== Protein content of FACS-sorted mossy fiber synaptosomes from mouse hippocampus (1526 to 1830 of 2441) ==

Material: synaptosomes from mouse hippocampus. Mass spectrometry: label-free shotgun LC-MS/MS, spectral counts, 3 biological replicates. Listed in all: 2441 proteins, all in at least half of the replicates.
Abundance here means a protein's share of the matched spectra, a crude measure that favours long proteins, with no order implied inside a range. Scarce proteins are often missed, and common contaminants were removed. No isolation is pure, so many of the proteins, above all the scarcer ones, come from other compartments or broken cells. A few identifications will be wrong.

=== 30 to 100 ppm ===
- Acad8 (Isobutyryl-CoA dehydrogenase, mitochondrial) | known location: mitochondrion
- Acap2 (Arf-GAP with coiled-coil, ANK repeat and PH domain-containing protein 2) | known location: endosome membrane and cell membrane
- Acp1 (Low molecular weight phosphotyrosine protein phosphatase) | known location: cytoplasm
- Adcy1 (Adenylate cyclase type 1) | known location: membrane and cell membrane
- Adcy3 (Adenylate cyclase type 3) | known location: cell membrane and cell projection
- Adcy5/Adcy6 (Adenylate cyclase type 5) | known location: cell membrane and cell projection
- Adk (Adenosine kinase) | known location: nucleus and cytoplasm
- Agfg1 (Arf-GAP domain and FG repeat-containing protein 1) | known location: nucleus and cytoplasmic vesicle
- Agpat5 (1-acyl-sn-glycerol-3-phosphate acyltransferase epsilon) | known location: endoplasmic reticulum and nucleus
- Alyref/Alyref2 (THO complex subunit 4) | known location: nucleus and cytoplasm
- Ap3s1 (AP-3 complex subunit sigma-1) | known location: Golgi and cytoplasmic vesicle membrane
- Apba1 (Amyloid-beta A4 precursor protein-binding family A member 1) | known location: cytoplasm and perinuclear region
- Aplp2 (Amyloid beta precursor like protein 2) | known location: cell membrane and nucleus
- Apool (MICOS complex subunit Mic27) | known location: mitochondrion
- Aqp4 (Aquaporin-4) | known location: cell membrane and basolateral cell membrane
- Arhgap23 (Rho GTPase-activating protein 23)
- Arhgap26 (Rho GTPase-activating protein 26) | known location: cell junction and focal adhesion
- Arl15 (ADP-ribosylation factor-like protein 15)
- Armc1 (Armadillo repeat-containing protein 1) | known location: cytoplasm and mitochondrion
- Arpc5l (Actin-related protein 2/3 complex subunit 5-like protein) | known location: cytoplasm and cytoskeleton
- Asap2 (Arf-GAP with SH3 domain, ANK repeat and PH domain-containing protein 2) | known location: cytoplasm and Golgi
- Atat1 (Alpha-tubulin N-acetyltransferase 1) | known location: cytoplasm and membrane
- Atl2 (Atlastin-2) | known location: endoplasmic reticulum
- Atp5if1 (ATPase inhibitor, mitochondrial) | known location: mitochondrion
- Atp6ap1 (V-type proton ATPase subunit S1) | known location: endoplasmic reticulum and cytoplasmic vesicle
- Atp9a (Probable phospholipid-transporting ATPase IIA) | known location: early endosome membrane and recycling endosome membrane
- Brinp2 (BMP/retinoic acid-inducible neural-specific protein 2) | known location: secreted
- Brsk2 (Serine/threonine-protein kinase BRSK2) | known location: cytoplasm and cytoskeleton
- Cacna1c (Voltage-dependent L-type calcium channel subunit alpha-1C) | known location: cell membrane and sarcolemma
- Cacnb2 (Voltage-dependent L-type calcium channel subunit beta-2) | known location: cell membrane and sarcolemma
- Cacybp (Calcyclin-binding protein) | known location: nucleus and cytoplasm
- Calcoco1 (Calcium-binding and coiled-coil domain-containing protein 1) | known location: cytoplasm and nucleus
- Camsap1 (Calmodulin-regulated spectrin-associated protein 1) | known location: cytoplasm and cytoskeleton
- Cbr4 (3-oxoacyl-[acyl-carrier-protein] reductase) | known location: mitochondrion
- Ccdc127 (Coiled-coil domain-containing protein 127)
- Ccdc88a (Girdin) | known location: cell membrane and cytoplasm
- Cdc42bpa (Serine/threonine-protein kinase MRCK alpha) | known location: cytoplasm and cell projection
- Chp1 (Calcineurin B homologous protein 1) | known location: nucleus and cytoplasm
- Clint1 (Clathrin interactor 1) | known location: cytoplasm and perinuclear region
- Cmpk2 (UMP-CMP kinase 2, mitochondrial) | known location: mitochondrion
- Cnpy2 (Protein canopy homolog 2) | known location: endoplasmic reticulum
- Cnr1 (Cannabinoid receptor 1) | known location: cell membrane and mitochondrion
- Coa7 (Cytochrome c oxidase assembly factor 7) | known location: mitochondrion
- Cox7a2 (Cytochrome c oxidase subunit 7A2, mitochondrial) | known location: mitochondrion
- Cpt1a (Carnitine O-palmitoyltransferase 1, liver isoform) | known location: mitochondrion
- Creld1 (Protein disulfide isomerase Creld1) | known location: membrane
- Cyb5a (Cytochrome b5) | known location: endoplasmic reticulum and microsome membrane
- Cyth2 (Cytohesin-2) | known location: cell membrane and cytoplasm
- Dab2ip (Disabled homolog 2-interacting protein) | known location: cytoplasm and cell membrane
- Dcc (Netrin receptor DCC) | known location: membrane
- Dhrs4 (Dehydrogenase/reductase SDR family member 4) | known location: peroxisome
- Dhrs7b (Dehydrogenase/reductase SDR family member 7B) | known location: endoplasmic reticulum
- Diras1 (GTP-binding protein Di-Ras1) | known location: cell membrane
- Drg2 (Developmentally-regulated GTP-binding protein 2) | known location: nucleus and cytoplasm
- Dync1li2 (Cytoplasmic dynein 1 light intermediate chain 2) | known location: cytoplasm and cytoskeleton
- Ech1 (Delta(3,5)-Delta(2,4)-dienoyl-CoA isomerase, mitochondrial) | known location: mitochondrion and peroxisome
- Ecpas (Proteasome adapter and scaffold protein ECM29) | known location: endoplasmic reticulum and endosome
- Eea1 (Early endosome antigen 1) | known location: cytoplasm and early endosome membrane
- Eef1b (Elongation factor 1-beta)
- Efr3a (Protein EFR3 homolog A) | known location: cell membrane and cytoplasm
- Ehbp1 (EH domain-binding protein 1) | known location: cytoplasm and membrane
- Eif4g1 (Eukaryotic translation initiation factor 4 gamma 1) | known location: cytoplasm and nucleus
- Eif5 (Eukaryotic translation initiation factor 5) | known location: cytoplasm
- Elob (Elongin-B) | known location: nucleus
- Eloc (Elongin-C) | known location: nucleus
- Emd (Emerin) | known location: nucleus
- Epdr1 (Mammalian ependymin-related protein 1) | known location: lysosome and secreted
- Epm2aip1 (EPM2A-interacting protein 1) | known location: endoplasmic reticulum
- Epn2 (Epsin-2) | known location: cytoplasm
- Esyt2 (Extended synaptotagmin-2) | known location: cell membrane and endoplasmic reticulum
- Exoc2 (Exocyst complex component 2) | known location: midbody and midbody ring
- Exoc6b (Exocyst complex component 6B)
- Fam136a (Protein FAM136A)
- Fam162a (Protein FAM162A) | known location: mitochondrion
- Fam171b (Protein FAM171B) | known location: cytoplasmic granule and membrane
- Fbxl16 (F-box/LRR-repeat protein 16)
- Fhl1 (Four and a half LIM domains protein 1) | known location: cytoplasm and nucleus
- Fis1 (Mitochondrial fission 1 protein) | known location: mitochondrion and peroxisome
- Fkbp2 (Peptidyl-prolyl cis-trans isomerase FKBP2) | known location: endoplasmic reticulum
- Fkbp4 (Peptidyl-prolyl cis-trans isomerase FKBP4) | known location: cytoplasm and cytosol
- Fmnl2 (Formin-like protein 2)
- Fnbp1 (Formin-binding protein 1) | known location: cytoplasm and cytoskeleton
- Fry (Protein furry homolog) | known location: cytoplasm and cytoskeleton
- Ftl1 (Ferritin light chain 1) | known location: cytoplasm and cytoplasmic vesicle
- Fundc1 (FUN14 domain-containing protein 1) | known location: mitochondrion
- Fxyd7 (FXYD domain-containing ion transport regulator 7) | known location: cell membrane
- Gabarapl2 (Gamma-aminobutyric acid receptor-associated protein-like 2) | known location: cytoplasmic vesicle and autophagosome
- Gas7 (Growth arrest-specific protein 7) | known location: cytoplasm
- Gcdh (Glutaryl-CoA dehydrogenase, mitochondrial) | known location: mitochondrion
- Gdpd1 (Lysophospholipase D GDPD1) | known location: cytoplasm and membrane
- Gfm1 (Elongation factor G, mitochondrial) | known location: mitochondrion
- Glg1 (Golgi apparatus protein 1) | known location: cell membrane and Golgi
- Glo1 (Lactoylglutathione lyase)
- Gmpr (GMP reductase 1)
- Gng12 (Guanine nucleotide-binding protein G(I)/G(S)/G(O) subunit gamma-12) | known location: cell membrane
- Gng7 (Guanine nucleotide-binding protein G(I)/G(S)/G(O) subunit gamma-7) | known location: cell membrane
- Gpc5 (Glypican-5) | known location: cell membrane and secreted
- Gpr37l1 (G-protein coupled receptor 37-like 1) | known location: cell membrane and cell projection
- Grhpr (Glyoxylate reductase/hydroxypyruvate reductase)
- Gsn (Gelsolin) | known location: cytoplasm and cytoskeleton
- Gspt1 (Eukaryotic peptide chain release factor GTP-binding subunit ERF3A)
- Gsta4 (Glutathione S-transferase A4) | known location: cytoplasm
- Gstk1 (Glutathione S-transferase kappa 1) | known location: mitochondrion
- Gstz1 (Maleylacetoacetate isomerase) | known location: cytoplasm
- Guk1 (Guanylate kinase) | known location: photoreceptor inner segment and cytoplasm
- H2az1/H2ax/H2az2/… (Histone H2A.Z) | known location: nucleus and chromosome
- Hdac6 (Protein deacetylase HDAC6) | known location: cytoplasm and cytoskeleton
- Hdhd3 (Haloacid dehalogenase-like hydrolase domain-containing protein 3)
- Hecw2 (E3 ubiquitin-protein ligase HECW2) | known location: cytoplasm and cytoskeleton
- Hint1 (Adenosine 5'-monophosphoramidase HINT1) | known location: cytoplasm and nucleus
- Hnrnpa1 (Heterogeneous nuclear ribonucleoprotein A1) | known location: nucleus and cytoplasm
- Hnrnph1/Hnrnph2 (Heterogeneous nuclear ribonucleoprotein H) | known location: nucleus and nucleoplasm
- Hnrnpm (Heterogeneous nuclear ribonucleoprotein M) | known location: nucleus
- Hnrnpu (Heterogeneous nuclear ribonucleoprotein U) | known location: nucleus and chromosome
- Htra2 (Serine protease HTRA2, mitochondrial) | known location: mitochondrion
- Idi1 (Isopentenyl-diphosphate Delta-isomerase 1) | known location: peroxisome
- Igsf21 (Immunoglobulin superfamily member 21) | known location: postsynaptic cell membrane
- Isoc2a (Isochorismatase domain-containing protein 2A) | known location: cytoplasm and nucleus
- Ist1 (IST1 homolog) | known location: cytoplasmic vesicle and cytoplasm
- Itgb1 (Integrin beta-1) | known location: cell membrane and cell projection
- Itm2c (Integral membrane protein 2C) | known location: lysosome and cell membrane
- Itpa (Inosine triphosphate pyrophosphatase) | known location: cytoplasm
- Jph1 (Junctophilin-1) | known location: cell membrane and endoplasmic reticulum
- Kcna1/Kcna3/Kcna2/… (Potassium voltage-gated channel subfamily A member 1) | known location: cell membrane and cell projection
- Kcna4 (Potassium voltage-gated channel subfamily A member 4) | known location: cell membrane and cell projection
- Kcnip2 (A-type potassium channel modulatory protein KCNIP2) | known location: cell membrane
- Kcnip4 (Kv channel-interacting protein 4) | known location: cell membrane and cytoplasm
- Kcnj3 (G protein-activated inward rectifier potassium channel 1) | known location: membrane
- Kcnj6 (G protein-activated inward rectifier potassium channel 2) | known location: membrane
- Kiaa1671 (Uncharacterized protein KIAA1671)
- Kpna3 (Importin subunit alpha-4) | known location: cytoplasm and nucleus
- Kpna6/Kpna1 (Importin subunit alpha-7) | known location: cytoplasm
- Kras (GTPase KRas) | known location: cell membrane and endomembrane system
- Ktn1 (Kinectin) | known location: endoplasmic reticulum
- L2hgdh (L-2-hydroxyglutarate dehydrogenase, mitochondrial) | known location: mitochondrion
- Lhpp (Phospholysine phosphohistidine inorganic pyrophosphate phosphatase) | known location: cytoplasm and nucleus
- Lmna (Prelamin-A/C) | known location: nucleus and nucleoplasm
- Lmtk2 (Serine/threonine-protein kinase LMTK2) | known location: membrane
- Lnpk (Endoplasmic reticulum junction formation protein lunapark) | known location: endoplasmic reticulum
- Lrrc47 (Leucine-rich repeat-containing protein 47)
- Lrrc57 (Leucine-rich repeat-containing protein 57) | known location: membrane
- Lrrc59 (Leucine-rich repeat-containing protein 59) | known location: microsome membrane and endoplasmic reticulum
- Lrrtm1 (Leucine-rich repeat transmembrane neuronal protein 1) | known location: cell membrane and postsynaptic cell membrane
- Map1s (Microtubule-associated protein 1S) | known location: nucleus and cytoplasm
- Marcksl1 (MARCKS-related protein) | known location: cytoplasm and cytoskeleton
- Mark1 (Serine/threonine-protein kinase MARK1) | known location: cell membrane and cytoplasm
- Me2 (NAD-dependent malic enzyme, mitochondrial) | known location: mitochondrion
- Mlc1 (Membrane protein MLC1) | known location: membrane and cell membrane
- Mlec (Malectin) | known location: endoplasmic reticulum
- Mog (Myelin-oligodendrocyte glycoprotein) | known location: membrane
- Mrpl12 (Large ribosomal subunit protein bL12m) | known location: mitochondrion
- Mrps23 (Small ribosomal subunit protein mS23) | known location: mitochondrion
- Mrps27 (Small ribosomal subunit protein mS27) | known location: cytoplasm and mitochondrion
- Mrrf (Ribosome-recycling factor, mitochondrial) | known location: mitochondrion
- mt-Co3 (Cytochrome c oxidase subunit 3) | known location: mitochondrion
- mt-Nd2 (NADH-ubiquinone oxidoreductase chain 2) | known location: mitochondrion
- Mtfp1 (Mitochondrial fission process protein 1) | known location: mitochondrion
- Mtfr1l (Mitochondrial fission regulator 1-like) | known location: mitochondrion
- Mtmr1 (Phosphatidylinositol-3-phosphate phosphatase MTMR1) | known location: cell membrane and cytoplasm
- Mtpn (Myotrophin) | known location: cytoplasm and nucleus
- Myadm (Myeloid-associated differentiation marker) | known location: membrane
- Nck2 (Cytoplasmic protein NCK2) | known location: cytoplasm and endoplasmic reticulum
- Ncl (Nucleolin) | known location: nucleus and nucleolus
- Ndufa11 (NADH dehydrogenase [ubiquinone] 1 alpha subcomplex subunit 11) | known location: mitochondrion
- Ndufa2 (NADH dehydrogenase [ubiquinone] 1 alpha subcomplex subunit 2) | known location: mitochondrion
- Ndufaf2 (NADH dehydrogenase [ubiquinone] 1 alpha subcomplex assembly factor 2) | known location: mitochondrion
- Ndufaf4 (NADH dehydrogenase [ubiquinone] 1 alpha subcomplex assembly factor 4) | known location: mitochondrion and membrane
- Ndufb3 (NADH dehydrogenase [ubiquinone] 1 beta subcomplex subunit 3) | known location: mitochondrion
- Nedd4 (E3 ubiquitin-protein ligase NEDD4) | known location: cytoplasm and nucleus
- Ngef (Ephexin-1) | known location: cytoplasm and membrane
- Nipsnap3b (Protein NipSnap homolog 3B) | known location: cytoplasm and cytosol
- Nisch (Nischarin) | known location: cell membrane and cytoplasm
- Nit1 (Deaminated glutathione amidase) | known location: mitochondrion and cytoplasm
- Nit2 (Omega-amidase NIT2) | known location: cytoplasm
- Nme2 (Nucleoside diphosphate kinase B) | known location: cytoplasm and cell projection
- Npm1 (Nucleophosmin) | known location: nucleus and nucleolus
- Nsmf (NMDA receptor synaptonuclear signaling and neuronal migration factor) | known location: nucleus and cytoplasm
- Nudt2 (Bis(5'-nucleosyl)-tetraphosphatase [asymmetrical])
- Pcbp2 (Poly(rC)-binding protein 2) | known location: nucleus and cytoplasm
- Pcyt2 (Ethanolamine-phosphate cytidylyltransferase)
- Pdap1 (28 kDa heat- and acid-stable phosphoprotein)
- Pde4d (3',5'-cyclic-AMP phosphodiesterase 4D) | known location: cytoplasm and membrane
- Pdk2 ([Pyruvate dehydrogenase (acetyl-transferring)] kinase isozyme 2, mitochondrial) | known location: mitochondrion
- Pdp1 ([Pyruvate dehydrogenase [acetyl-transferring]]-phosphatase 1, mitochondrial) | known location: mitochondrion
- Pef1 (Peflin) | known location: cytoplasm and endoplasmic reticulum
- Pfdn5 (Prefoldin subunit 5) | known location: nucleus
- Pgrmc2 (Membrane-associated progesterone receptor component 2) | known location: membrane and nucleus
- Phpt1 (14 kDa phosphohistidine phosphatase) | known location: cytoplasm
- Pin1 (Peptidyl-prolyl cis-trans isomerase NIMA-interacting 1) | known location: nucleus and cytoplasm
- Pitpnb (Phosphatidylinositol transfer protein beta isoform) | known location: Golgi and endoplasmic reticulum
- Plcg1 (1-phosphatidylinositol 4,5-bisphosphate phosphodiesterase gamma-1) | known location: cell projection and lamellipodium
- Pld3 (5'-3' exonuclease PLD3) | known location: endoplasmic reticulum and lysosome
- Plxnd1 (Plexin-D1) | known location: cell membrane and cell projection
- Pnpt1 (Polyribonucleotide nucleotidyltransferase 1, mitochondrial) | known location: cytoplasm and mitochondrion
- Ppm1f (Protein phosphatase 1F)
- Ppme1 (Protein phosphatase methylesterase 1)
- Ppp1cc (Serine/threonine-protein phosphatase PP1-gamma catalytic subunit) | known location: cytoplasm and nucleus
- Ppp2ca (Serine/threonine-protein phosphatase 2A catalytic subunit alpha isoform) | known location: cytoplasm and nucleus
- Ppp2r5a (Serine/threonine-protein phosphatase 2A 56 kDa regulatory subunit alpha isoform) | known location: cytoplasm and nucleus
- Ppp6c (Serine/threonine-protein phosphatase 6 catalytic subunit) | known location: mitochondrion and cytoplasm
- Ppp6r2 (Serine/threonine-protein phosphatase 6 regulatory subunit 2) | known location: cytoplasm
- Prkar1b (cAMP-dependent protein kinase type I-beta regulatory subunit) | known location: cell membrane
- Prmt5 (Protein arginine N-methyltransferase 5) | known location: cytoplasm and nucleus
- Prmt8 (Protein arginine N-methyltransferase 8) | known location: cell membrane
- Prxl2b (Prostamide/prostaglandin F synthase) | known location: cytoplasm and cytosol
- Psap (Prosaposin) | known location: secreted and lysosome
- Psd (PH and SEC7 domain-containing protein 1) | known location: cell membrane and cell projection
- Psmb6 (Proteasome subunit beta type-6) | known location: cytoplasm and nucleus
- Psmd14 (26S proteasome non-ATPase regulatory subunit 14)
- Psmd9 (26S proteasome non-ATPase regulatory subunit 9)
- Psme1 (Proteasome activator complex subunit 1)
- Ptk2 (Focal adhesion kinase 1) | known location: cell junction and focal adhesion
- Ptpn9 (Tyrosine-protein phosphatase non-receptor type 9) | known location: cytoplasm
- Ptprj (Receptor-type tyrosine-protein phosphatase eta) | known location: cell membrane and cell projection
- Ptprn (Receptor-type tyrosine-protein phosphatase-like N) | known location: membrane and cytoplasmic vesicle
- Ptrh2 (Peptidyl-tRNA hydrolase 2, mitochondrial) | known location: mitochondrion
- Rab11fip2 (Rab11 family-interacting protein 2) | known location: cell membrane and recycling endosome membrane
- Rab12 (Ras-related protein Rab-12) | known location: recycling endosome membrane and lysosome
- Rab30 (Ras-related protein Rab-30) | known location: membrane and Golgi
- Rab39b (Ras-related protein Rab-39B) | known location: cell membrane and cytoplasmic vesicle membrane
- Rab4a (Ras-related protein Rab-4A) | known location: membrane and cytoplasm
- Rabep1 (Rab GTPase-binding effector protein 1) | known location: cytoplasm and early endosome
- Rabggta (Geranylgeranyl transferase type-2 subunit alpha)
- Ralgapa1 (Ral GTPase-activating protein subunit alpha-1) | known location: cytoplasm and nucleus
- Ralgapb (Ral GTPase-activating protein subunit beta)
- Rbmxl1 (RNA binding motif protein, X-linked-like-1) | known location: nucleus
- Reep5 (Receptor expression-enhancing protein 5) | known location: endoplasmic reticulum and sarcoplasmic reticulum membrane
- Rexo2 (Oligoribonuclease, mitochondrial) | known location: mitochondrion and cytoplasm
- Rgs14 (Regulator of G-protein signaling 14) | known location: nucleus and pml body
- Rin1 (Ras and Rab interactor 1) | known location: cytoplasm and membrane
- Rpl14 (Large ribosomal subunit protein eL14) | known location: cytoplasm
- Rpl23a (Large ribosomal subunit protein uL23) | known location: cytoplasm and nucleus
- Rpl4 (Large ribosomal subunit protein uL4) | known location: cytoplasm
- Rplp2 (Large ribosomal subunit protein P2)
- Rps10 (Small ribosomal subunit protein eS10) | known location: cytoplasm and nucleus
- Rps17 (Small ribosomal subunit protein eS17) | known location: cytoplasm and nucleus
- Rps18 (Small ribosomal subunit protein uS13) | known location: cytoplasm
- Rps8 (Small ribosomal subunit protein eS8) | known location: cytoplasm and membrane
- Rpsa (Small ribosomal subunit protein uS2) | known location: cell membrane and cytoplasm
- RTRAF (RNA transcription, translation and transport factor protein) | known location: nucleus and cytoplasm
- Rundc3a (RUN domain-containing protein 3A)
- Sar1a (Small COPII coat GTPase SAR1A) | known location: endoplasmic reticulum and Golgi
- Sarm1 (NAD(+) hydrolase SARM1) | known location: cytoplasm and cell projection
- Scn1b (Sodium channel regulatory subunit beta-1) | known location: cell membrane and perikaryon
- Sco1 (Protein SCO1 homolog, mitochondrial) | known location: mitochondrion
- Sel1l (Protein sel-1 homolog 1) | known location: endoplasmic reticulum
- Serpinb6 (Serpin B6) | known location: cytoplasm
- Serpinh1 (Serpin H1) | known location: endoplasmic reticulum
- Sestd1 (SEC14 domain and spectrin repeat-containing protein 1)
- Setd7 (Histone-lysine N-methyltransferase SETD7) | known location: nucleus and chromosome
- Sez6l2 (Seizure 6-like protein 2) | known location: cell membrane and endoplasmic reticulum
- Sh3glb1 (Endophilin-B1) | known location: cytoplasm and Golgi
- Slc25a10 (Mitochondrial dicarboxylate carrier) | known location: mitochondrion
- Slc25a20 (Mitochondrial carnitine/acylcarnitine carrier protein) | known location: mitochondrion
- Slc25a51 (Mitochondrial nicotinamide adenine dinucleotide transporter SLC25A51) | known location: mitochondrion
- Slc27a4 (Long-chain fatty acid transport protein 4) | known location: endoplasmic reticulum
- Slc2a1 (Solute carrier family 2, facilitated glucose transporter member 1) | known location: cell membrane and photoreceptor inner segment
- Slc44a2 (Choline transporter-like protein 2) | known location: cell membrane and mitochondrion
- Slc4a8 (Electroneutral sodium bicarbonate exchanger 1) | known location: cell membrane and apical cell membrane
- Slc7a5 (Large neutral amino acids transporter small subunit 1) | known location: apical cell membrane and cell membrane
- Snta1 (Alpha-1-syntrophin) | known location: cell membrane and sarcolemma
- Snx12 (Sorting nexin-12) | known location: membrane
- Sparcl1 (SPARC-like protein 1) | known location: secreted and extracellular space
- Sphkap (A-kinase anchor protein SPHKAP) | known location: cytoplasm
- Sri (Sorcin) | known location: cytoplasm and sarcoplasmic reticulum membrane
- Srpk2/Srpk1/Srpk3 (SRSF protein kinase 2) | known location: cytoplasm and nucleus
- Srsf1 (Serine/arginine-rich splicing factor 1) | known location: cytoplasm and nucleus
- Stim1 (Stromal interaction molecule 1) | known location: cell membrane and endoplasmic reticulum
- Stk24 (Serine/threonine-protein kinase 24) | known location: cytoplasm and nucleus
- Stk39 (STE20/SPS1-related proline-alanine-rich protein kinase) | known location: cytoplasm and nucleus
- Strip1/Strip2 (Striatin-interacting protein 1) | known location: cytoplasm
- Sugt1 (Protein SGT1 homolog) | known location: cytoplasm and nucleus
- Surf4 (Surfeit locus protein 4) | known location: endoplasmic reticulum and Golgi
- Syt17 (Synaptotagmin-17) | known location: membrane
- Taco1 (Translational activator of cytochrome c oxidase 1) | known location: mitochondrion
- Tdrkh (Tudor and KH domain-containing protein) | known location: cytoplasm and mitochondrion
- Thsd7a (Thrombospondin type-1 domain-containing protein 7A) | known location: cell membrane and cell projection
- Tigar (Fructose-2,6-bisphosphatase TIGAR) | known location: cytoplasm and nucleus
- Timm13 (Mitochondrial import inner membrane translocase subunit Tim13) | known location: mitochondrion
- Timm22 (Mitochondrial import inner membrane translocase subunit Tim22) | known location: mitochondrion
- Tiprl (TIP41-like protein) | known location: cytoplasm
- Tmed10 (Transmembrane emp24 domain-containing protein 10) | known location: endoplasmic reticulum and Golgi
- Tmem163 (Transmembrane protein 163) | known location: cytoplasmic vesicle and secretory vesicle
- Tnpo3 (Transportin-3) | known location: nucleus and cytoplasm
- Tomm34 (Mitochondrial import receptor subunit TOM34) | known location: cytoplasm and mitochondrion
- Trappc3 (Trafficking protein particle complex subunit 3) | known location: Golgi and endoplasmic reticulum
- Trpv2 (Transient receptor potential cation channel subfamily V member 2) | known location: cell membrane and cytoplasm
- Tsn (Translin) | known location: cytoplasm and nucleus
- Txndc5 (Thioredoxin domain-containing protein 5) | known location: endoplasmic reticulum
- Txnrd1 (Thioredoxin reductase 1, cytoplasmic) | known location: cytoplasm
- Txnrd2 (Thioredoxin reductase 2, mitochondrial) | known location: mitochondrion
- Ube2k (Ubiquitin-conjugating enzyme E2 K) | known location: cytoplasm
- Ube2l3 (Ubiquitin-conjugating enzyme E2 L3) | known location: nucleus and cytoplasm
- Ube2v1 (Ubiquitin-conjugating enzyme E2 variant 1) | known location: nucleus
- Usp46/Usp12 (Ubiquitin carboxyl-terminal hydrolase 46) | known location: cytoplasm
- Vamp7 (Vesicle-associated membrane protein 7) | known location: cytoplasmic vesicle and secretory vesicle membrane
- Vars1 (Valine--tRNA ligase)
- Vcpip1 (Deubiquitinating protein VCPIP1) | known location: nucleus and cytoplasm
- Vta1 (Vacuolar protein sorting-associated protein VTA1 homolog) | known location: cytoplasm and endosome membrane
- Vwa8 (von Willebrand factor A domain-containing protein 8) | known location: mitochondrion
- Wasl (Actin nucleation-promoting factor WASL) | known location: cytoplasm and cytoskeleton
- Xkr4 (XK-related protein 4) | known location: cell membrane
- Yars1 (Tyrosine--tRNA ligase, cytoplasmic) | known location: cytoplasm and nucleus
- Zc2hc1a (Zinc finger C2HC domain-containing protein 1A)
- Zfyve1 (Zinc finger FYVE domain-containing protein 1) | known location: Golgi and endoplasmic reticulum